Title: Toxoplasma gondii TGGT1_218590 – protein phosphatase 2C domain-containing protein [transcript=TGGT1_218590-t26_1]

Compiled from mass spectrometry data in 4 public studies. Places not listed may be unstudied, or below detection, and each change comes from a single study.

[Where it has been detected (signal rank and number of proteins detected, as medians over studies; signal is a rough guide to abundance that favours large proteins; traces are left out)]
• tachyzoites [rank 1500 of 4800 (2 studies, 1300 to 1700)]
• cultured cells [rank 1600 of 2600 (1 study)]

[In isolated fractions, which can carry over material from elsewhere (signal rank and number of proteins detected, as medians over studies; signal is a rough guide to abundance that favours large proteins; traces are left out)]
• tachyzoites, vesicle-depleted supernatant [rank 37 of 510 (1 study)]